Pseudomonas putida folC – Folylpolyglutamate synthetase

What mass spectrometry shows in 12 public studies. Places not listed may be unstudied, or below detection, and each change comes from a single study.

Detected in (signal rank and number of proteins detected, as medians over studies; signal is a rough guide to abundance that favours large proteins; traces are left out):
- cultured cells — no. 1200 of 2100 (11 studies, middle half 1200 to 1300)

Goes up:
- membrane-enriched fraction of cultured Pseudomonas putida BIRD-1 ΔaepXVW mutant cells | 2-aminoethylphosphonate as sole phosphorus source vs low phosphate | 2.3x (n=3)

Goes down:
- engineered Pseudomonas putida KT2440 strain grown in M9 minimal medium | L-malate added to D-alanine vs D-alanine alone | 4.9x (n=3)
- Pseudomonas putida KT2440 wild-type strain cultures | acetate vs glucose as carbon source | 2.8x (n=3)
- Pseudomonas putida KT2440 CRISPRi strains engineered for isoprenol production | CRISPRi PP_0368+PP_0812+PP_0815+PP_2136 vs control strain | 2.5x (n=3)